JEQ12_018975, FERM domain-containing protein, Ovis aries

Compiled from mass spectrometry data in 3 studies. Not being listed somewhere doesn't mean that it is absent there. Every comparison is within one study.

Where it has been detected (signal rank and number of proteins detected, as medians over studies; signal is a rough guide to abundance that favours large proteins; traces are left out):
lymphatic muscle cells | #220 of 770 (1 study)
liver | #1200 of 4800 (1 study)

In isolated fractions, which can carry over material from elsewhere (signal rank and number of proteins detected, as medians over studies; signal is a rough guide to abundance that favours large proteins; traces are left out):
amniotic epithelial cells, microvesicle-depleted culture medium | #260 of 2100 (1 study)
amniotic epithelial cells, culture medium | #550 of 2400 (1 study)